== XP_003125950.3 – calponin-3, Sus scrofa ==

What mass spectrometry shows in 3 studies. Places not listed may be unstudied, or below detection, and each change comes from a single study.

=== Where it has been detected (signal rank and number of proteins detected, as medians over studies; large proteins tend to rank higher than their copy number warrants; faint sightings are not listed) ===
muscle satellite cells; rank 740 of 2700 (1 study)
skeletal muscle (upper arm); rank 830 of 1600 (1 study)
skeletal muscle; rank 890 of 1800 (2 studies, 770 to 1000)
skeletal muscle (thigh); rank 880 of 1700 (1 study)